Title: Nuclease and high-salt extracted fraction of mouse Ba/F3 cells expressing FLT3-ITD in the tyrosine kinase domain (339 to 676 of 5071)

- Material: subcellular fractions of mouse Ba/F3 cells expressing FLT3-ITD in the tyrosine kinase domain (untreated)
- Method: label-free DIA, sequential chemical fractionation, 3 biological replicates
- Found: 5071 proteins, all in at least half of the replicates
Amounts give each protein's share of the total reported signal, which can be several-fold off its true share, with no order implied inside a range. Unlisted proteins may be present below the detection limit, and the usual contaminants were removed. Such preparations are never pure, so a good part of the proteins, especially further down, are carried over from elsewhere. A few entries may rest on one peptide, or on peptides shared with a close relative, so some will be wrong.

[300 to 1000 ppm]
- Acat1 Acetyl-CoA acetyltransferase, mitochondrial; annotated in: mitochondrion
- Actr2 Actin-related protein 2; annotated in: cytoplasm and cytoskeleton
- Actr3 Actin-related protein 3; annotated in: cytoplasm and cytoskeleton
- Aifm1 Apoptosis-inducing factor 1, mitochondrial; annotated in: mitochondrion and cytoplasm
- Atad1 Outer mitochondrial transmembrane helix translocase; annotated in: mitochondrion and peroxisome
- Atad3
- Atp5pb ATP synthase peripheral stalk subunit b, mitochondrial; annotated in: mitochondrion
- Bicra BRD4-interacting chromatin-remodeling complex-associated protein; annotated in: nucleus
- Brwd1 Bromodomain and WD repeat-containing protein 1; annotated in: cytoplasm and nucleus
- Bub3 Mitotic checkpoint protein BUB3; annotated in: nucleus and chromosome
- Cbln4 Cerebellin-4; annotated in: secreted and synapse
- Cdc5l Cell division cycle 5-like protein; annotated in: nucleus and cytoplasm
- Celf1 CUGBP Elav-like family member 1; annotated in: nucleus and cytoplasm
- Chtop Chromatin target of PRMT1 protein; annotated in: nucleus and nucleolus
- Cmas N-acylneuraminate cytidylyltransferase; annotated in: nucleus
- Coro1a Coronin-1A; annotated in: cytoplasm and cytoskeleton
- Cox4i1 Cytochrome c oxidase subunit 4 isoform 1, mitochondrial; annotated in: mitochondrion
- Cpsf1 Cleavage and polyadenylation specificity factor subunit 1; annotated in: nucleus and nucleoplasm
- Cpsf6 Cleavage and polyadenylation specificity factor subunit 6; annotated in: nucleus and nucleoplasm
- Cstf2 Cleavage stimulation factor subunit 2; annotated in: nucleus
- Ddrgk1 DDRGK domain-containing protein 1; annotated in: endoplasmic reticulum
- Ddx18 ATP-dependent RNA helicase DDX18; annotated in: nucleus and nucleolus
- Ddx27 Probable ATP-dependent RNA helicase DDX27; annotated in: nucleus and nucleolus
- Drap1 Dr1-associated corepressor; annotated in: nucleus
- Eef2 Elongation factor 2; annotated in: cytoplasm and nucleus
- Eif4a3 Eukaryotic initiation factor 4A-III; annotated in: nucleus and cytoplasm
- Fip1l1 Pre-mRNA 3'-end-processing factor FIP1; annotated in: nucleus
- Fut8 Alpha-(1,6)-fucosyltransferase; annotated in: Golgi
- Hdac1 Histone deacetylase 1; annotated in: nucleus
- Ik Protein Red; annotated in: nucleus and nucleoplasm
- Immt MICOS complex subunit Mic60; annotated in: mitochondrion
- Kpna2 Importin subunit alpha-1; annotated in: cytoplasm and nucleus
- Lsm4 U6 snRNA-associated Sm-like protein LSm4; annotated in: nucleus
- Mtatp8 ATP synthase F(0) complex subunit 8; annotated in: mitochondrion
- Mtco2 Cytochrome c oxidase subunit 2; annotated in: mitochondrion
- Nat10 RNA cytidine acetyltransferase; annotated in: nucleus and nucleolus
- Ndufs1 NADH-ubiquinone oxidoreductase 75 kDa subunit, mitochondrial; annotated in: mitochondrion
- Ndufs3 NADH dehydrogenase [ubiquinone] iron-sulfur protein 3, mitochondrial; annotated in: mitochondrion
- Ndufv2 NADH dehydrogenase [ubiquinone] flavoprotein 2, mitochondrial; annotated in: mitochondrion
- Noc3l Nucleolar complex protein 3 homolog; annotated in: nucleus and nucleolus
- Nol6 Nucleolar protein 6; annotated in: nucleus and nucleolus
- Nsun2 RNA cytosine C(5)-methyltransferase NSUN2; annotated in: nucleus and nucleolus
- Nup35 Nucleoporin NUP35; annotated in: nucleus and nuclear pore complex
- Ogdh 2-oxoglutarate dehydrogenase complex component E1; annotated in: mitochondrion and nucleus
- Pds5b Sister chromatid cohesion protein PDS5 homolog B; annotated in: nucleus
- Phb
- Pkm Pyruvate kinase PKM; annotated in: cytoplasm and nucleus
- Plec Plectin; annotated in: cytoplasm and cytoskeleton
- Ppp1r10 Serine/threonine-protein phosphatase 1 regulatory subunit 10; annotated in: nucleus and chromosome
- Pqbp1 Polyglutamine-binding protein 1; annotated in: nucleus and cytoplasmic granule
- Prdx1 Peroxiredoxin-1; annotated in: cytoplasm
- Prdx5 Peroxiredoxin-5, mitochondrial; annotated in: mitochondrion and cytoplasm
- Preb Guanine nucleotide-exchange factor SEC12; annotated in: endoplasmic reticulum and nucleus
- Prpf4 U4/U6 small nuclear ribonucleoprotein Prp4; annotated in: nucleus
- Prpf6 Pre-mRNA-processing factor 6; annotated in: nucleus and nucleoplasm
- Psip1 PC4 and SFRS1-interacting protein; annotated in: nucleus
- Ptbp3 Polypyrimidine tract-binding protein 3
- Rbbp7 Histone-binding protein RBBP7; annotated in: nucleus
- Rbm15 RNA-binding protein 15; annotated in: nucleus and nucleoplasm
- Rpl34 Large ribosomal subunit protein eL34; annotated in: cytoplasm and cytosol
- Rps15 Small ribosomal subunit protein uS19; annotated in: cytoplasm
- Rps27a Ubiquitin-ribosomal protein eS31 fusion protein; annotated in: cytoplasm and nucleus
- Rrp7a Ribosomal RNA-processing protein 7 homolog A; annotated in: nucleus and nucleolus
- Rrs1 Ribosome biogenesis regulatory protein homolog; annotated in: nucleus and nucleolus
- Ruvbl2 RuvB-like 2; annotated in: nucleus and nucleoplasm
- S100a9 Protein S100-A9; annotated in: secreted and cytoplasm
- Sart1 U4/U6.U5 tri-snRNP-associated protein 1; annotated in: nucleus
- Serbp1 SERPINE1 mRNA-binding protein 1; annotated in: cytoplasm and nucleus
- Sf3b6 Splicing factor 3B subunit 6; annotated in: nucleus
- Smarca4 SWI/SNF-related matrix-associated actin-dependent regulator of chromatin subfamily A member 4; annotated in: nucleus
- Smarcc1 SWI/SNF complex subunit SMARCC1; annotated in: nucleus and cytoplasm
- Smc1a Structural maintenance of chromosomes protein 1A; annotated in: nucleus and chromosome
- Snw1 SNW domain-containing protein 1; annotated in: nucleus
- Spcs2 Signal peptidase complex subunit 2; annotated in: endoplasmic reticulum
- Ssr3 Translocon-associated protein subunit gamma; annotated in: endoplasmic reticulum
- Tmx2 Thioredoxin-related transmembrane protein 2; annotated in: endoplasmic reticulum and mitochondrion
- Tufm Elongation factor Tu, mitochondrial; annotated in: mitochondrion
- U2surp U2 snRNP-associated SURP motif-containing protein; annotated in: nucleus
- Uqcrc2 Cytochrome b-c1 complex subunit 2, mitochondrial; annotated in: mitochondrion
- Vcp Transitional endoplasmic reticulum ATPase; annotated in: cytoplasm and cytosol
- Vezf1
- Vim Vimentin; annotated in: cytoplasm and cytoskeleton
- Vrk1 Serine/threonine-protein kinase VRK1; annotated in: nucleus and cytoplasm
- Wbp11 WW domain-binding protein 11; annotated in: nucleus and cytoplasm

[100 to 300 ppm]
- Abcb11 Bile salt export pump; annotated in: apical cell membrane and recycling endosome membrane
- Acadm Medium-chain specific acyl-CoA dehydrogenase, mitochondrial; annotated in: mitochondrion
- Acadvl Very long-chain specific acyl-CoA dehydrogenase, mitochondrial; annotated in: mitochondrion
- Acsl5 Long-chain-fatty-acid--CoA ligase 5; annotated in: mitochondrion and endoplasmic reticulum
- Adam10 Disintegrin and metalloproteinase domain-containing protein 10; annotated in: cell membrane and Golgi
- Aen Apoptosis-enhancing nuclease; annotated in: nucleus and nucleolus
- Agk Acylglycerol kinase, mitochondrial; annotated in: mitochondrion
- Arl6ip5 PRA1 family protein 3; annotated in: endoplasmic reticulum and cell membrane
- Arpc1b Actin-related protein 2/3 complex subunit 1B; annotated in: cytoplasm and cytoskeleton
- Arpc4 Actin-related protein 2/3 complex subunit 4; annotated in: cytoplasm and cytoskeleton
- Arpc5 Actin-related protein 2/3 complex subunit 5; annotated in: cytoplasm and cytoskeleton
- Aurkb Aurora kinase B; annotated in: nucleus and chromosome
- Baz1a Bromodomain adjacent to zinc finger domain protein 1A; annotated in: nucleus
- Bcas2 Pre-mRNA-splicing factor SPF27; annotated in: nucleus and nucleolus
- Brd2 Bromodomain-containing protein 2; annotated in: nucleus and chromosome
- Brix1 Ribosome biogenesis protein BRX1 homolog; annotated in: nucleus and nucleolus
- C1qbp Complement component 1 Q subcomponent-binding protein, mitochondrial; annotated in: mitochondrion and nucleus
- Capza1 F-actin-capping protein subunit alpha-1; annotated in: cytoplasm and cytoskeleton
- Cbfb Core-binding factor subunit beta; annotated in: nucleus
- Ccnk Cyclin-K; annotated in: nucleus
- Cct8 T-complex protein 1 subunit theta; annotated in: cytoplasm and cytoskeleton
- Cdk11b Cyclin-dependent kinase 11B
- Cebpz CCAAT/enhancer-binding protein zeta; annotated in: nucleus
- Cfl1 Cofilin-1; annotated in: nucleus and cytoplasm
- Chd2 Chromodomain-helicase-DNA-binding protein 2; annotated in: nucleus
- Chrac1 Chromatin accessibility complex protein 1; annotated in: nucleus
- Clip2 CAP-Gly domain-containing linker protein 2; annotated in: cytoplasm and cytoskeleton
- Cltc Clathrin heavy chain 1; annotated in: cytoplasmic vesicle membrane and membrane
- Cnbp CCHC-type zinc finger nucleic acid binding protein; annotated in: nucleus and cytoplasm
- Cox5a Cytochrome c oxidase subunit 5A, mitochondrial; annotated in: mitochondrion
- Cox6c Cytochrome c oxidase subunit 6C; annotated in: mitochondrion
- Cpsf2 Cleavage and polyadenylation specificity factor subunit 2; annotated in: nucleus
- Cpsf4 Cleavage and polyadenylation specificity factor subunit 4; annotated in: nucleus
- Cpt2 Carnitine O-palmitoyltransferase 2, mitochondrial; annotated in: mitochondrion
- Creb1 Cyclic AMP-responsive element-binding protein 1; annotated in: nucleus
- Cstf1 Cleavage stimulation factor subunit 1; annotated in: nucleus
- Ctnnbl1 Beta-catenin-like protein 1; annotated in: nucleus
- Cyb5b Cytochrome b5 type B; annotated in: mitochondrion
- Cyc1 Cytochrome c1, heme protein, mitochondrial; annotated in: mitochondrion
- Ddb1 DNA damage-binding protein 1; annotated in: cytoplasm and nucleus
- Ddx1 ATP-dependent RNA helicase DDX1; annotated in: nucleus and cytoplasm
- Ddx23
- Ddx54 ATP-dependent RNA helicase DDX54; annotated in: nucleus and nucleolus
- Ddx6 Probable ATP-dependent RNA helicase DDX6; annotated in: cytoplasm and p-body
- Decr1 2,4-dienoyl-CoA reductase [(3E)-enoyl-CoA-producing], mitochondrial; annotated in: mitochondrion
- Dhrs4 Dehydrogenase/reductase SDR family member 4; annotated in: peroxisome
- Dhx37
- Dnaja3 DnaJ homolog subfamily A member 3, mitochondrial; annotated in: mitochondrion and cytoplasm
- Dnmt3a DNA (cytosine-5)-methyltransferase 3A; annotated in: nucleus and chromosome
- Dpf2 Zinc finger protein ubi-d4; annotated in: nucleus and cytoplasm
- Dync1h1 Cytoplasmic dynein 1 heavy chain 1; annotated in: cytoplasm and cytoskeleton
- Dynll2 Dynein light chain 2, cytoplasmic; annotated in: cytoplasm and cytoskeleton
- Ebna1bp2 Probable rRNA-processing protein EBP2; annotated in: nucleus and nucleolus
- Eed Polycomb protein EED; annotated in: nucleus and chromosome
- Eif2s1 Eukaryotic translation initiation factor 2 subunit 1; annotated in: cytoplasm and stress granule
- Eif2s3x Eukaryotic translation initiation factor 2 subunit 3, X-linked; annotated in: cytoplasm and cytosol
- Eif3a Eukaryotic translation initiation factor 3 subunit A; annotated in: cytoplasm and cytoskeleton
- Eif4a1 Eukaryotic initiation factor 4A-I; annotated in: cytoplasm and perinuclear region
- Eif6 Eukaryotic translation initiation factor 6; annotated in: cytoplasm and nucleus
- Emc1 ER membrane protein complex subunit 1; annotated in: endoplasmic reticulum
- Emc2 ER membrane protein complex subunit 2; annotated in: endoplasmic reticulum
- Emc4 ER membrane protein complex subunit 4; annotated in: endoplasmic reticulum
- Emg1 Ribosomal RNA small subunit methyltransferase NEP1; annotated in: nucleus and nucleolus
- Fads1 Acyl-CoA (8-3)-desaturase; annotated in: endoplasmic reticulum and mitochondrion
- Fads2 Acyl-CoA 6-desaturase; annotated in: endoplasmic reticulum
- Fen1 Flap endonuclease 1; annotated in: nucleus and nucleolus
- Fermt3 Fermitin family homolog 3; annotated in: cell projection and podosome
- Fkbp3 Peptidyl-prolyl cis-trans isomerase FKBP3; annotated in: nucleus
- Fkbp8 Peptidyl-prolyl cis-trans isomerase FKBP8; annotated in: mitochondrion
- Flna Filamin-A; annotated in: cytoplasm and cell cortex
- Frg1 Protein FRG1; annotated in: nucleus and cajal body
- Ftsj3 pre-rRNA 2'-O-ribose RNA methyltransferase FTSJ3; annotated in: nucleus and nucleolus
- Fubp3
- Fv4 Retrovirus-related Env polyprotein from Fv-4 locus
- Gcc1 GRIP and coiled-coil domain-containing protein 1; annotated in: cytoplasm and Golgi
- Gclm Glutamate--cysteine ligase regulatory subunit
- Gcn1 Stalled ribosome sensor GCN1; annotated in: cytoplasm
- Ghitm Growth hormone-inducible transmembrane protein; annotated in: mitochondrion
- Gnl3 Guanine nucleotide-binding protein-like 3; annotated in: nucleus and nucleolus
- Got2 Aspartate aminotransferase, mitochondrial; annotated in: mitochondrion and cell membrane
- Gtpbp4 GTP-binding protein 4; annotated in: nucleus and nucleolus
- Hdlbp Vigilin; annotated in: cytoplasm and nucleus
- Heatr1
- Hnrnpa3 Heterogeneous nuclear ribonucleoprotein A3; annotated in: nucleus
- Hnrnph2 Heterogeneous nuclear ribonucleoprotein H2; annotated in: nucleus and nucleoplasm
- Hsp90aa1 Heat shock protein HSP 90-alpha; annotated in: nucleus and cytoplasm
- Hspd1 60 kDa heat shock protein, mitochondrial; annotated in: mitochondrion
- Imp3 U3 small nucleolar ribonucleoprotein protein IMP3; annotated in: nucleus and nucleolus
- Incenp Inner centromere protein; annotated in: chromosome and centromere
- Ints1 Integrator complex subunit 1; annotated in: nucleus
- Ints3 Integrator complex subunit 3; annotated in: nucleus and cytoplasm
- Ints5 Integrator complex subunit 5; annotated in: nucleus and cytoplasm
- Kdm1a Lysine-specific histone demethylase 1A; annotated in: nucleus and chromosome
- Kif22 Kinesin-like protein KIF22; annotated in: nucleus and cytoplasm
- Kpna3 Importin subunit alpha-4; annotated in: cytoplasm and nucleus
- Lmna Prelamin-A/C; annotated in: nucleus and nucleoplasm
- Lpcat3 Lysophospholipid acyltransferase 5; annotated in: endoplasmic reticulum
- Lsm2 U6 snRNA-associated Sm-like protein LSm2; annotated in: nucleus
- Lsm7 U6 snRNA-associated Sm-like protein LSm7; annotated in: nucleus
- Lsm8 U6 snRNA-associated Sm-like protein LSm8; annotated in: nucleus
- Luc7l Putative RNA-binding protein Luc7-like 1
- Luc7l2 Putative RNA-binding protein Luc7-like 2; annotated in: nucleus and nucleoplasm
- Luc7l3 Luc7-like protein 3; annotated in: nucleus
- Mbd3 Methyl-CpG-binding domain protein 3; annotated in: nucleus and chromosome
- Mdn1
- Mecr Enoyl-[acyl-carrier-protein] reductase, mitochondrial; annotated in: mitochondrion
- Mfsd10 Major facilitator superfamily domain-containing protein 10; annotated in: nucleus and cell membrane
- Micu2 Calcium uptake protein 2, mitochondrial; annotated in: mitochondrion
- Mrpl12 Large ribosomal subunit protein bL12m; annotated in: mitochondrion
- Mta1 Metastasis-associated protein MTA1; annotated in: nucleus and cytoplasm
- Mthfd1 C-1-tetrahydrofolate synthase, cytoplasmic; annotated in: cytoplasm
- Mthfd2 Bifunctional methylenetetrahydrofolate dehydrogenase/cyclohydrolase, mitochondrial; annotated in: mitochondrion
- Mtrex Exosome RNA helicase MTR4; annotated in: nucleus and nucleoplasm
- Myef2 Myelin expression factor 2; annotated in: nucleus
- Myh9 Myosin-9; annotated in: cytoplasm and cytoskeleton
- Ncbp1 Nuclear cap-binding protein subunit 1; annotated in: nucleus and cytoplasm
- Ndufa12 NADH dehydrogenase [ubiquinone] 1 alpha subcomplex subunit 12; annotated in: mitochondrion
- Ndufa4 Cytochrome c oxidase subunit NDUFA4; annotated in: mitochondrion
- Ndufa8 NADH dehydrogenase [ubiquinone] 1 alpha subcomplex subunit 8; annotated in: mitochondrion
- Ndufb10 NADH dehydrogenase [ubiquinone] 1 beta subcomplex subunit 10; annotated in: mitochondrion
- Ndufb7 NADH dehydrogenase [ubiquinone] 1 beta subcomplex subunit 7; annotated in: mitochondrion
- Ndufs2 NADH dehydrogenase [ubiquinone] iron-sulfur protein 2, mitochondrial; annotated in: mitochondrion
- Ndufv1 NADH dehydrogenase [ubiquinone] flavoprotein 1, mitochondrial; annotated in: mitochondrion
- Ndufv3 NADH dehydrogenase [ubiquinone] flavoprotein 3, mitochondrial; annotated in: mitochondrion
- Nifk MKI67 FHA domain-interacting nucleolar phosphoprotein; annotated in: nucleus and nucleolus
- Nip7 60S ribosome subunit biogenesis protein NIP7 homolog; annotated in: nucleus and nucleolus
- Noc2l Nucleolar complex protein 2 homolog; annotated in: nucleus and nucleoplasm
- Nop16 Nucleolar protein 16; annotated in: nucleus and nucleolus
- Nsa2 Ribosome biogenesis protein NSA2 homolog; annotated in: nucleus and nucleolus
- Nsf Vesicle-fusing ATPase; annotated in: cytoplasm
- Nsfl1c NSFL1 cofactor p47; annotated in: nucleus and Golgi
- Nup153 Nuclear pore complex protein Nup153; annotated in: nucleus and nuclear pore complex
- Nup155 Nuclear pore complex protein Nup155; annotated in: nucleus and nuclear pore complex
- Nup188 Nucleoporin NUP188; annotated in: nucleus and nuclear pore complex
- Nup205
- Nup210 Nuclear pore membrane glycoprotein 210; annotated in: nucleus and nuclear pore complex
- Nup214 Nuclear pore complex protein Nup214; annotated in: nucleus and nuclear pore complex
- Nup50 Nuclear pore complex protein Nup50; annotated in: nucleus and nuclear pore complex
- Nup62 Nuclear pore glycoprotein p62; annotated in: nucleus and nuclear pore complex
- Nup98 Nuclear pore complex protein Nup98-Nup96; annotated in: nucleus and nuclear pore complex
- Nxf1 Nuclear RNA export factor 1; annotated in: nucleus and nucleoplasm
- Orc1 Origin recognition complex subunit 1; annotated in: nucleus
- Osbpl8 Oxysterol-binding protein-related protein 8; annotated in: endoplasmic reticulum and nucleus
- Pabpc1 Polyadenylate-binding protein 1; annotated in: cytoplasm and stress granule
- Parp1 Poly [ADP-ribose] polymerase 1; annotated in: chromosome and nucleus
- Pcna Proliferating cell nuclear antigen; annotated in: nucleus
- Pdk1 [Pyruvate dehydrogenase (acetyl-transferring)] kinase isozyme 1, mitochondrial; annotated in: mitochondrion
- Pdk3 [Pyruvate dehydrogenase (acetyl-transferring)] kinase isozyme 3, mitochondrial; annotated in: mitochondrion
- Pds5a Sister chromatid cohesion protein PDS5 homolog A; annotated in: nucleus
- Pelp1 Proline-, glutamic acid- and leucine-rich protein 1; annotated in: nucleus and nucleolus
- Pgk1 Phosphoglycerate kinase 1; annotated in: cytoplasm and cytosol
- Pitrm1 Presequence protease, mitochondrial; annotated in: mitochondrion
- Plk1 Serine/threonine-protein kinase PLK1; annotated in: nucleus and chromosome
- Plrg1 Pleiotropic regulator 1; annotated in: nucleus
- Pnn Pinin; annotated in: nucleus and cell junction
- Pogz Pogo transposable element with ZNF domain; annotated in: nucleus and chromosome
- Poldip3 Polymerase delta-interacting protein 3; annotated in: nucleus and cytoplasm
- Polr1e DNA-directed RNA polymerase I subunit RPA49; annotated in: nucleus and nucleolus
- Polr2b DNA-directed RNA polymerase II subunit RPB2; annotated in: nucleus
- Polr2c DNA-directed RNA polymerase II subunit RPB3; annotated in: nucleus
- Polr2e DNA-directed RNA polymerases I, II, and III subunit RPABC1; annotated in: nucleus and nucleolus
- Polr2i DNA-directed RNA polymerase II subunit RPB9; annotated in: nucleus and nucleolus
- Ppan Suppressor of SWI4 1 homolog; annotated in: nucleus and nucleolus
- Ppia Peptidyl-prolyl cis-trans isomerase A; annotated in: cytoplasm and secreted
- Ppig Peptidyl-prolyl cis-trans isomerase G; annotated in: nucleus
- Ppil1 Peptidyl-prolyl cis-trans isomerase-like 1; annotated in: nucleus
- Ppp2r1a Serine/threonine-protein phosphatase 2A 65 kDa regulatory subunit A alpha isoform; annotated in: cytoplasm and nucleus
- Prdx4 Peroxiredoxin-4; annotated in: cytoplasm and endoplasmic reticulum
- Prpf3 U4/U6 small nuclear ribonucleoprotein Prp3; annotated in: nucleus
- Prpf31 U4/U6 small nuclear ribonucleoprotein Prp31; annotated in: nucleus and cajal body
- Prpf40a Pre-mRNA-processing factor 40 homolog A; annotated in: nucleus
- Pspc1 Paraspeckle component 1; annotated in: nucleus and nucleolus
- Ptbp2 Polypyrimidine tract-binding protein 2; annotated in: nucleus
- Pwp1 Periodic tryptophan protein 1 homolog; annotated in: nucleus and nucleolus
- Pwp2 Periodic tryptophan protein 2 homolog; annotated in: nucleus and nucleolus
- Rad21 Double-strand-break repair protein rad21 homolog; annotated in: nucleus and chromosome
- Rae1 mRNA export factor; annotated in: cytoplasm and nucleus
- Ranbp2 E3 SUMO-protein ligase RanBP2; annotated in: nucleus and nuclear pore complex
- Rbm10
- Rbm17 Splicing factor 45; annotated in: nucleus
- Rbm25 RNA-binding protein 25; annotated in: nucleus and cytoplasm
- Rbm28 RNA-binding protein 28; annotated in: nucleus and nucleolus
- Rbm42 RNA-binding protein 42; annotated in: nucleus and cytoplasm
- Rbmx RNA-binding motif protein, X chromosome; annotated in: nucleus
- Rdh11 Retinol dehydrogenase 11; annotated in: endoplasmic reticulum
- Rer1 Protein RER1; annotated in: Golgi
- Rfc2 Replication factor C subunit 2; annotated in: nucleus
- Rfc5 Replication factor C subunit 5; annotated in: nucleus
- Riox1 Ribosomal oxygenase 1; annotated in: nucleus and nucleolus
- Rp1 Oxygen-regulated protein 1; annotated in: cytoplasm and cytoskeleton
- Rpf2 Ribosome production factor 2 homolog; annotated in: nucleus and nucleolus
- Rpl37a Large ribosomal subunit protein eL43; annotated in: cytoplasm
- Rprd1b Regulation of nuclear pre-mRNA domain-containing protein 1B; annotated in: nucleus
- Rps27 Small ribosomal subunit protein eS27; annotated in: cytoplasm and nucleus
- Rps29 Small ribosomal subunit protein uS14; annotated in: cytoplasm and cytosol
- Rrbp1 Ribosome-binding protein 1; annotated in: endoplasmic reticulum
- Rrp12 RRP12-like protein; annotated in: nucleus and nucleolus
- Rrp1b Ribosomal RNA processing protein 1 homolog B; annotated in: nucleus and nucleolus
- Rrp9 U3 small nucleolar RNA-interacting protein 2; annotated in: nucleus and nucleolus
- Rtcb RNA-splicing ligase RtcB homolog; annotated in: nucleus and cytoplasm
- Rtn3 Reticulon-3; annotated in: endoplasmic reticulum and Golgi
- Safb Scaffold attachment factor B1; annotated in: nucleus
- Scaf11
- Sec11a Signal peptidase complex catalytic subunit SEC11A; annotated in: endoplasmic reticulum
- Sec22b Vesicle-trafficking protein SEC22b; annotated in: endoplasmic reticulum and Golgi
- Sec61a1 Protein transport protein Sec61 subunit alpha isoform 1; annotated in: endoplasmic reticulum
- Sep-02
- Sf3a2 Splicing factor 3A subunit 2; annotated in: nucleus
- Sf3b4 Splicing factor 3B subunit 4; annotated in: nucleus
- Sfxn1 Sideroflexin-1; annotated in: mitochondrion
- Sin3a Paired amphipathic helix protein Sin3a; annotated in: nucleus and nucleolus
- Slc2a1 Solute carrier family 2, facilitated glucose transporter member 1; annotated in: cell membrane and photoreceptor inner segment
- Sltm SAFB-like transcription modulator; annotated in: nucleus
- Smarcd2 SWI/SNF-related matrix-associated actin-dependent regulator of chromatin subfamily D member 2; annotated in: nucleus
- Smarce1 SWI/SNF-related matrix-associated actin-dependent regulator of chromatin subfamily E member 1; annotated in: nucleus
- Snrnp27 U4/U6.U5 small nuclear ribonucleoprotein 27 kDa protein; annotated in: nucleus
- Son Protein SON; annotated in: nucleus
- Sp110 Sp110 nuclear body protein; annotated in: nucleus
- Spcs1 Signal peptidase complex subunit 1; annotated in: endoplasmic reticulum
- Specc1l Cytospin-A; annotated in: cytoplasm and cytoskeleton
- Sptan1 Spectrin alpha chain, non-erythrocytic 1; annotated in: cytoplasm and cytoskeleton
- Sptbn1 Spectrin beta chain, non-erythrocytic 1; annotated in: cytoplasm and cytoskeleton
- Srek1 Splicing regulatory glutamine/lysine-rich protein 1; annotated in: nucleus
- Srp14 Signal recognition particle 14 kDa protein; annotated in: cytoplasm
- Srrm1 Serine/arginine repetitive matrix protein 1; annotated in: nucleus
- Stag1 Cohesin subunit SA-1; annotated in: nucleus and chromosome
- Stt3b Dolichyl-diphosphooligosaccharide--protein glycosyltransferase subunit STT3B; annotated in: endoplasmic reticulum
- Sumo1 Small ubiquitin-related modifier 1; annotated in: nucleus and cytoplasm
- Sun2 SUN domain-containing protein 2; annotated in: nucleus and endosome membrane
- Supt6h Transcription elongation factor SPT6; annotated in: nucleus
- Sympk Symplekin; annotated in: cytoplasm and cytoskeleton
- Tapbp Tapasin; annotated in: endoplasmic reticulum
- Tbrg4 FAST kinase domain-containing protein 4; annotated in: mitochondrion
- Tcof1 Treacle protein; annotated in: nucleus and nucleolus
- Tfam Transcription factor A, mitochondrial; annotated in: mitochondrion and nucleus
- Them6 Protein THEM6; annotated in: secreted
- Thoc1 THO complex subunit 1; annotated in: nucleus and nucleoplasm
- Tial1 Nucleolysin TIAR; annotated in: nucleus and cytoplasm
- Timm17b Mitochondrial import inner membrane translocase subunit Tim17-B; annotated in: mitochondrion
- Tmed5 Transmembrane emp24 domain-containing protein 5; annotated in: endoplasmic reticulum and Golgi
- Tmem33 Transmembrane protein 33; annotated in: endoplasmic reticulum and melanosome
- Tmem43 Transmembrane protein 43; annotated in: endoplasmic reticulum and nucleus
- Tpr Nucleoprotein TPR; annotated in: nucleus and nuclear pore complex
- Tpx2 Targeting protein for Xklp2; annotated in: nucleus and cytoplasm
- Trip12 E3 ubiquitin-protein ligase TRIP12; annotated in: nucleus and nucleoplasm
- Ube2i SUMO-conjugating enzyme UBC9; annotated in: nucleus and cytoplasm
- Uhrf1 E3 ubiquitin-protein ligase UHRF1; annotated in: nucleus
- Uqcrc1 Cytochrome b-c1 complex subunit 1, mitochondrial; annotated in: mitochondrion
- Wdr33 pre-mRNA 3' end processing protein WDR33; annotated in: nucleus
- Wdr36
- Wdr5 WD repeat-containing protein 5; annotated in: nucleus
- Xpnpep3 Xaa-Pro aminopeptidase 3; annotated in: mitochondrion and cytoplasm
- Yars2 Tyrosine--tRNA ligase, mitochondrial; annotated in: mitochondrion
- Zc3h11a Zinc finger CCCH domain-containing protein 11A; annotated in: nucleus